Homo sapiens ZNF431 (Zinc finger protein 431)

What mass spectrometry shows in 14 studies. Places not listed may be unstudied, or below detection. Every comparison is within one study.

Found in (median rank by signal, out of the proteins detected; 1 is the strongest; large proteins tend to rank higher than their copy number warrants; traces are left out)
- MAST109 cells — rank 4200 of 8700 (1 study)
- gastric cancer cell lines — rank 4000 of 7500 (1 study)
- SEM cells — rank 4200 of 8100 (1 study)
- embryoid bodies — rank 4600 of 9500 (1 study)
- induced pluripotent stem cells — rank 5000 of 9600 (1 study)
- T-ALL cells — rank 4500 of 7500 (1 study)
- MCF7 cells — rank 5000 of 8600 (1 study)
- Mast97 cells — rank 5400 of 8700 (1 study)
- SH-SY5Y cells — rank 5500 of 8700 (1 study)
- KCNR cells — rank 5700 of 8700 (1 study)
- Merkel cell carcinoma xenograft tumor (Homo sapiens with Mus musculus) — rank 7500 of 11000 (1 study)

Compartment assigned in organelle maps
- nucleus — NCI-H1975 cells

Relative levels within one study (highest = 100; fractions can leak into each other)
- ALL-PO cells 100, COG-LL-332h cells 75, CCRF-HSB-2 cells 73, Kasumi-9 cells 68, down to TALL-104 cells 23

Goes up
- human HCT116 cells with auxin-inducible degron-tagged UPF1; auxin-induced UPF1 depletion (12 h) vs DMSO: 1.6x (n=3)

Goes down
- human HEK293T cells; chronic heat stress 39 °C for 1 day vs 37 °C, Hsp90β knockout: 1.8x (n=3)

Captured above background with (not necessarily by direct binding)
- His6-tagged bait pull-downs on m-IMAC columns from human MCF-7 cell lysate; His6-Max pull-down vs His6-GFP control pull-down: 3.9x (n=3, technical repeats)
- streptavidin pull-downs of biotinylated proteins from human RKO cells expressing TurboID-TRIM52 vs streptavidin pull-downs of biotinylated proteins from human RKO cells expressing TurboID-EGFP; TurboID-TRIM52 pull-down vs TurboID-EGFP pull-down, both with epoxomicin: quantified only in TRIM52 epoxomicin (n=3)

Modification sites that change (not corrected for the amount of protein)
- S440 phosphorylation (Q8TF32): human RC-K8 lymphoma cell clones; ZNF217 knockout vs wild type: 2.2x lower (n=4)